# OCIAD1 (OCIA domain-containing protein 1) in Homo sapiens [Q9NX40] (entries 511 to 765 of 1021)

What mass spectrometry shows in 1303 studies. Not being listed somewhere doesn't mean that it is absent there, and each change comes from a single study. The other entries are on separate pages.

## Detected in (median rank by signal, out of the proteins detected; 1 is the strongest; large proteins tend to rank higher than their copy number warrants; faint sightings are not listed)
- A549 cells (Homo sapiens with Simian adenovirus Y25 with Severe acute respiratory syndrome coronavirus 2)	#2000 of 6400 (1 study)
- iPSC-derived neural cells	#2300 of 8300 (1 study)
- KGN cells	#1600 of 4100 (3 studies, 1600 to 1800)
- OV81.2 cells	#2200 of 7200 (1 study)
- brown adipocytes	#1400 of 3100 (1 study)
- HBEC3-KT cells	#1700 of 4600 (1 study)
- ovarian carcinoma	#1700 of 4400 (1 study)
- MUTZ-3 cells	#1700 of 4200 (1 study)
- MCF-7 cells	#1800 of 4600 (24 studies, middle half 1300 to 2100)
- distal colon	#1000 of 1600 (1 study)
- H4 neuroglioma cells	#1500 of 3500 (1 study)
- UPMM3 cells	#1500 of 3200 (1 study)
- activated CD4+ T cells	#1500 of 3400 (1 study)
- RPTEC/TERT1 cells	#1500 of 3300 (2 studies, 1300 to 1700)
- NCI-H838 cells	#1500 of 3100 (1 study)
- SU-DIPGXIII cells	#1300 of 2600 (1 study)
- NIH:OVCAR-3 cells	#1800 of 4900 (1 study)
- LP-1 cells	#2400 of 8100 (1 study)
- GSC456 glioblastoma stem cells	#2200 of 7000 (1 study)
- JeKo-1 cells	#2000 of 5500 (1 study)
- melanoma	#2300 of 7300 (3 studies, 2100 to 2900)
- colon cancer cells	#2100 of 6100 (1 study)
- KMS-34 cells	#1800 of 4700 (1 study)
- liver sinusoidal endothelial cells	#2200 of 6800 (1 study)
- HPNE cells	#1900 of 4900 (1 study)
- frontal lobe	#1400 of 3000 (1 study)
- imBMEP-A cells	#1600 of 3500 (1 study)
- NCI-H1650 cells	#1500 of 3300 (1 study)
- proximal colon	#1000 of 1600 (1 study)
- colorectal tumor	#1900 of 5100 (4 studies, 1200 to 2200)
- lung airway cells	#1000 of 1500 (1 study)
- myoblasts	#1600 of 3400 (1 study)
- HUVEC-CS cells	#2100 of 5900 (1 study)
- Expi293F cells	#1600 of 3400 (1 study)
- glioblastoma tumor	#1500 of 3100 (1 study)
- neurons	#2000 of 5800 (1 study)
- IMR-90 cells	#2300 of 7500 (1 study)
- pancreatic tumor	#1900 of 5100 (4 studies, 1500 to 2200)
- foreskin fibroblasts	#1500 of 3000 (3 studies, 1400 to 2700)
- NBL-S cells	#1700 of 3900 (1 study)
- terminal ileum	#1100 of 1500 (1 study)
- WI-38 cells	#1400 of 2500 (1 study)
- bronchial epithelial cells	#1800 of 4600 (2 studies, 1500 to 2100)
- motor cortex	#1500 of 3000 (1 study)
- double-positive cells	#2100 of 5800 (1 study)
- RPE1 cells	#1700 of 3800 (4 studies, 920 to 2400)
- placental villi	#1500 of 3200 (1 study)
- hTERT RPE-1 cells	#2300 of 7100 (3 studies, 860 to 2300)
- GAMG cells	#2300 of 7000 (2 studies, 1400 to 3200)
- U937 cells	#2000 of 5400 (6 studies, 1700 to 2200)
- TIG-3 cells	#2200 of 6700 (1 study)
- placenta barrier model	#2300 of 7000 (1 study)
- myoblasts (Homo sapiens with Zika virus)	#1600 of 3300 (1 study)
- H226 cells	#1500 of 3100 (1 study)
- HFF-1 cells (Homo sapiens with Monkeypox virus)	#1500 of 3000 (1 study)
- colorectal cancer organoids	#2200 of 6200 (3 studies, 1000 to 3200)
- peripheral blood leukocytes	#1800 of 4100 (1 study)
- MDA-MB-468 cells	#2100 of 5600 (5 studies, 1600 to 3300)
- colon mucosa	#1700 of 3700 (4 studies, 1400 to 2400)
- cancer-associated fibroblasts	#2300 of 6700 (2 studies, 1200 to 3300)
- SNU-C5 cells (Homo sapiens with Escherichia coli)	#2600 of 9100 (1 study)
- cytotrophoblast progenitor cells	#1500 of 2900 (1 study)
- vertebra	#2100 of 5700 (1 study)
- white matter	#1900 of 4700 (2 studies, 1800 to 2100)
- intestinal epithelial cell monolayers	#2100 of 5500 (1 study)
- SUIT-2.028 cells	#1200 of 1700 (1 study)
- HPAC cells	#1400 of 2400 (3 studies, 1100 to 1400)
- stratum corneum	#1700 of 3500 (1 study)
- iPSC-derived neurons	#2300 of 6800 (6 studies, 820 to 4300)
- Burkitt lymphoma tumor	#2000 of 4900 (1 study)
- endothelial cells	#1800 of 4300 (1 study)
- SiHa cells (Homo sapiens with Human papillomavirus type 16)	#1800 of 3900 (1 study)
- bronchoalveolar lavage fluid	#1900 of 4600 (1 study)
- HPDE cells	#1400 of 2500 (1 study)
- KM12L4a cells	#2100 of 5600 (1 study)
- 786-O cells	#1300 of 2200 (1 study)
- Hs 766T cells	#1500 of 2700 (1 study)
- sensorimotor cortex	#1600 of 3200 (1 study)
- MelJuSo cells	#2000 of 5000 (2 studies, 1700 to 2400)
- OE33 cells	#1900 of 4600 (2 studies, 1400 to 2400)
- fibroblasts (Homo sapiens with human cytomegalovirus)	#2300 of 6600 (1 study)
- alveolar type 2 epithelial cells	#1500 of 2600 (1 study)
- thyroid	#1300 of 2200 (1 study)
- CFPAC-1 cells	#1300 of 2200 (2 studies, 1300 to 1400)
- olfactory bulb	#1500 of 2700 (1 study)
- T-ALL cells	#2500 of 7500 (1 study)
- naive pluripotent stem cells	#1900 of 4300 (1 study)
- cerebellum	#1700 of 3500 (4 studies, 940 to 2100)
- middle temporal gyrus	#1700 of 3200 (1 study)
- 2102Ep cells	#1600 of 3200 (1 study)
- breast	#2200 of 5900 (3 studies, 1300 to 2900)
- SW48 cells	#1700 of 3400 (1 study)
- visceral adipose tissue	#1400 of 2300 (1 study)
- vertebra bone marrow	#2200 of 5400 (1 study)
- SCC-25 cells	#1700 of 3300 (1 study)
- SNU-C5 cells	#2600 of 8000 (1 study)
- SUIT-2 cells	#1500 of 2500 (1 study)
- C3A cells	#1800 of 3400 (1 study)
- HCCLM3 cells	#2300 of 5800 (1 study)
- lymph node	#1300 of 2000 (1 study)
- sonicate fluid	#1600 of 2700 (1 study)
- iPSC-derived cardioids	#2000 of 4600 (1 study)
- HCA2 fibroblasts	#1300 of 2000 (1 study)
- Patu-T cells	#1600 of 2800 (1 study)
- metastatic pancreatic ductal adenocarcinoma tumor	#2500 of 7000 (1 study)
- BT-549 cells	#2500 of 7000 (3 studies, 1500 to 3400)
- coronary artery smooth muscle cells	#1800 of 3600 (2 studies, 1700 to 2000)
- mature monocyte-derived dendritic cells (Homo sapiens with human herpesvirus 1)	#1900 of 3800 (1 study)
- meningioma	#1400 of 2100 (1 study)
- left atrial appendage	#1400 of 2200 (1 study)
- AsPC-1 cells	#1900 of 4000 (3 studies, 1500 to 2000)
- D283 Med cells	#3000 of 9600 (1 study)
- ileum	#1800 of 3500 (1 study)
- SNU-423 cells	#2500 of 6600 (1 study)
- NCH82 cells	#1600 of 2600 (1 study)
- SW1710 cells	#1500 of 2500 (1 study)
- carotid atherosclerotic plaque	#2000 of 4400 (1 study)
- pancreatic cancer cell lines	#1800 of 3500 (1 study)
- CHLA-266 cells	#1600 of 2700 (1 study)
- nasal epithelium ALI culture	#2000 of 4300 (1 study)
- sperm	#2200 of 5000 (3 studies, 2000 to 2300)
- SGBS preadipocytes	#1600 of 2600 (1 study)
- 1411H cells	#1400 of 2100 (1 study)
- WM-266-4 cells	#1500 of 2500 (1 study)
- U1 cells (Homo sapiens with Human immunodeficiency virus 1)	#2500 of 6400 (1 study)
- synovial membrane	#2600 of 7000 (1 study)
- kidney organoids	#1900 of 3800 (2 studies, 1900 to 2000)
- cortical neurons	#1500 of 2200 (1 study)
- skin	#2000 of 4200 (6 studies, 1400 to 2200)
- NLF cells	#1900 of 3600 (1 study)
- SaOS-2 cells	#2600 of 7000 (1 study)
- pelvis bone marrow	#2300 of 5500 (1 study)
- bone marrow leukemic blasts	#1500 of 2200 (1 study)
- fibroblasts (Homo sapiens with Human betaherpesvirus 5)	#2600 of 6900 (1 study)
- nasal epithelium ALI culture (Homo sapiens with Severe acute respiratory syndrome coronavirus 2)	#2100 of 4300 (1 study)
- dental pulp stem cells	#2100 of 4400 (1 study)
- WPMY-1 cells	#1800 of 3100 (1 study)
- MOLT-16 cells	#1900 of 3400 (1 study)
- retinal pigment epithelium	#2700 of 7100 (1 study)
- femoral artery	#2000 of 3600 (1 study)
- aortic valve	#2000 of 3800 (1 study)
- A673 cells	#2500 of 5900 (2 studies, 1600 to 3400)
- ACH-3P cells	#1700 of 2600 (1 study)
- skull	#2300 of 5100 (1 study)
- SUP-T1 cells	#1700 of 2700 (2 studies, 1500 to 1900)
- SK-HEP-1 cells	#2000 of 3600 (1 study)
- urothelial cells (Homo sapiens with BK polyomavirus)	#2900 of 7500 (1 study)
- 92-1 cells	#1800 of 2900 (1 study)
- mature monocyte-derived dendritic cells (Homo sapiens with human herpesvirus 2)	#2100 of 3800 (1 study)
- bone marrow mesenchymal progenitor cells	#2000 of 3500 (1 study)
- SW480 and SW620 cells	#2100 of 3700 (1 study)
- HPB-ALL cells	#1900 of 3200 (1 study)
- ES-2 cells	#2400 of 4800 (1 study)
- parietal cortex	#2100 of 3700 (1 study)
- HGEK-16 gingival keratinocytes (Homo sapiens with Aggregatibacter aphrophilus with Aggregatibacter actinomycetemcomitans)	#2000 of 3300 (1 study)
- AML blasts	#2600 of 5800 (2 studies, 1200 to 4000)
- OVCAR-8 cells	#2700 of 6300 (2 studies, 2400 to 3100)
- monocyte-derived mature dendritic cells (Homo sapiens with Human alphaherpesvirus 2)	#2100 of 3900 (1 study)
- neutrophils	#2100 of 3800 (2 studies, 770 to 3500)
- trophectoderm stem cells	#1900 of 3000 (1 study)
- urothelial cells	#3000 of 7500 (1 study)
- placental villi (Homo sapiens with Zika virus)	#2000 of 3200 (1 study)
- 1BR3-hTERT cells	#3000 of 7400 (1 study)
- monocyte-derived mature dendritic cells (Homo sapiens with Human alphaherpesvirus 1)	#2200 of 3900 (1 study)
- UPMD2 cells	#2000 of 3200 (1 study)
- HGEK-16 gingival keratinocytes (Homo sapiens with Aggregatibacter actinomycetemcomitans)	#2000 of 3300 (1 study)
- renal proximal tubular epithelial cells	#3100 of 7500 (1 study)
- HepAD38 cells	#2300 of 4400 (1 study)
- CD3+ T cells	#2000 of 3100 (1 study)
- KARPAS-45 cells	#2100 of 3400 (1 study)
- renal proximal tubular epithelial cells (Homo sapiens with BK polyomavirus)	#3100 of 7500 (1 study)
- OVSAHO cells	#2500 of 5000 (1 study)
- HSB-2 cells	#2100 of 3300 (1 study)
- conventional CD4+ T cells	#2000 of 3000 (1 study)
- colon submucosa/wall	#2000 of 3000 (1 study)
- P12-ICHIKAWA cells	#2100 of 3300 (1 study)
- neural stem cell spheroids	#1900 of 2600 (1 study)
- ALL-SIL cells	#2100 of 3300 (1 study)
- thymus	#2000 of 3100 (1 study)
- BT-474 cells	#2800 of 6100 (3 studies, 1300 to 3000)
- regulatory T cells	#2000 of 3100 (1 study)
- adipose-derived stem cells	#2000 of 3100 (1 study)
- pelvis	#2700 of 5400 (1 study)
- iPSC-derived cortical neurons	#2700 of 5500 (2 studies, 2200 to 3200)
- COR-L24 cells	#3400 of 8500 (1 study)
- Huh7 xenograft tumor (Homo sapiens with Mus musculus)	#2400 of 4400 (1 study)
- nasal mucosa	#2300 of 4000 (1 study)
- dermal microvascular endothelial cells	#3000 of 6700 (2 studies, 2500 to 3400)
- VL-17A cells	#2900 of 6100 (1 study)
- choroid plexus organoids	#3000 of 6300 (1 study)
- TEX cells	#3100 of 6800 (1 study)
- olfactory neuroepithelial cells	#2000 of 2900 (1 study)
- brainstem	#2400 of 4000 (1 study)
- Tig120 fibroblasts	#2200 of 3500 (1 study)
- PEER cells	#2200 of 3400 (1 study)
- LOUCY cells	#2300 of 3600 (1 study)
- HFFF-TERT fibroblasts	#3100 of 6900 (2 studies, 2800 to 3500)
- monocyte-derived mature dendritic cells	#2400 of 3900 (1 study)
- HGEK-16 gingival keratinocytes	#2100 of 3100 (1 study)
- blood neutrophils	#2400 of 3900 (2 studies, 1400 to 3300)
- KURAMOCHI cells	#2700 of 5100 (1 study)
- CCRF-CEM cells	#2300 of 3600 (1 study)
- fibroblasts (Homo sapiens with Murine respirovirus)	#3300 of 7300 (1 study)
- HFFF-TERT fibroblasts (Homo sapiens with Human betaherpesvirus 5)	#3300 of 7000 (2 studies, 2800 to 3700)
- endometrium	#2500 of 4000 (1 study)
- HFFF-TERT fibroblasts (Homo sapiens with Vaccinia virus)	#3300 of 6900 (2 studies, 2800 to 3700)
- mesangial cells	#3300 of 6800 (1 study)
- blood	#2300 of 3400 (1 study)
- lymphoma cell lines	#3800 of 9100 (1 study)
- RCC4 cells	#3200 of 6300 (1 study)
- RC-K8 cells	#3600 of 7800 (1 study)
- iPSC-derived neuronal cells	#3500 of 7600 (1 study)
- SeAx cells	#2400 of 3500 (1 study)
- meibomian gland carcinoma cells	#2500 of 3800 (1 study)
- T2 cells	#2800 of 4700 (1 study)
- pancreatic stellate cells	#2700 of 4200 (1 study)
- tumor	#3300 of 6200 (1 study)
- IGROV1 cells	#3000 of 5200 (1 study)
- 451Lu cells	#2700 of 4000 (1 study)
- NCI-H929 cells	#4100 of 8500 (1 study)
- SW1990 cells	#3700 of 7000 (1 study)
- OCI-Ly1 cells	#4000 of 7900 (1 study)
- midbrain organoids	#3600 of 6300 (1 study)
- NALM-6 cells	#4200 of 8100 (1 study)
- LM3 cells	#3400 of 5300 (1 study)
- cervical squamous cell carcinoma cells	#3700 of 6300 (1 study)
- MDA-MB-231-LM2 cells	#3500 of 5600 (1 study)
- THP-1 macrophages (Homo sapiens with Vaccinia virus)	#4000 of 7200 (1 study)
- ovarian clear cell carcinoma cells	#3800 of 6100 (1 study)
- KBM-7 cells	#4300 of 7500 (1 study)
- HFFF-TERT fibroblasts (Homo sapiens with human cytomegalovirus)	#3800 of 5800 (1 study)
- JJN-3 cells	#4600 of 8400 (1 study)
- MCF7 and T47D cells	#4400 of 7400 (1 study)
- cultured breast cell line	#4200 of 6900 (1 study)
- LM2 cells	#4400 of 7400 (1 study)
- MEL202 R625G-DEG cells	#4600 of 7900 (1 study)
- mammary xenograft tumor (Homo sapiens with Mus musculus)	#4700 of 8100 (1 study)
- K029A cells	#4500 of 6600 (1 study)

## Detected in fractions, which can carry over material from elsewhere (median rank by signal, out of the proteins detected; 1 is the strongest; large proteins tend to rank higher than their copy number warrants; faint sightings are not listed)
- HCT116 cells, mitochondria	#56 of 1900 (2 studies, 49 to 62)
- NCI-H358 tumoroids, extracellular matrix extract	#110 of 2500 (1 study)
- SHEP21N cells, membranes	#140 of 3200 (1 study)
- SH-SY5Y cells, mitochondria	#160 of 3000 (1 study)
- induced pluripotent stem cells, mitochondria-enriched membranes	#180 of 3300 (1 study)
- MDA-MB-231 cells, membranes	#280 of 4300 (1 study)
- neuroblastoma xenograft, plasma membrane	#280 of 4300 (1 study)
- HAP1 cells, mitochondria	#260 of 2700 (1 study)
- P493-6 cells, membranes	#280 of 2700 (1 study)
- U2OS cells, mitochondria-enriched membranes	#340 of 3900 (1 study)
- umbilical vein endothelial cells, mitochondria	#300 of 2900 (1 study)
- K562 cells, mitochondria insoluble fraction	#290 of 2700 (1 study)
- HEK293T cells, mitochondria	#300 of 2800 (3 studies, 270 to 420)
- fibroblasts, mitochondria	#290 of 2300 (1 study)
- glioblastoma cells, mitochondria-associated membranes	#540 of 7500 (1 study)
- HEK293F cells, microsomes	#370 of 3500 (1 study)
- U2OS cells, mitochondria	#290 of 2100 (1 study)